**Metabolites identified in fission yeast (Schizosaccharomyces pombe) cell extracts across glucose levels**

Fission yeast cells were grown at glucose concentrations ranging from none at all to the standard medium level, which covers normal division, stochastic division, starvation-induced quiescence and complete fasting. Metabolites were extracted from the cells and analysed by hydrophilic interaction liquid chromatography with tandem mass spectrometry in positive ion mode. Compounds were named by matching their fragment spectra to reference libraries, and the list pools all glucose conditions.

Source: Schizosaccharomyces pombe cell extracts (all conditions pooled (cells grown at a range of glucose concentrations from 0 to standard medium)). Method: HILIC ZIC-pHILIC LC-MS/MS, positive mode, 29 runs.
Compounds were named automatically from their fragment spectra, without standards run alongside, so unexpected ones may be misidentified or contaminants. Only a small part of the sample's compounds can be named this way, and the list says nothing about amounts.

name	runs seen in
Tyrosine	24/29
Arginine	19/29
Glutamic acid	17/29
FMN	16/29
Glutamine	11/29
N-Acetylhistidine	9/29
CDP-choline	5/29

The identified compounds are mostly amino acids, including the glutamine–glutamate pair, together with the flavin cofactor FMN and CDP-choline, which is an intermediate in phosphatidylcholine synthesis. Spectral matching picks up only a small fraction of the metabolites present in yeast cells, so many major metabolites are expected to be missing from this list.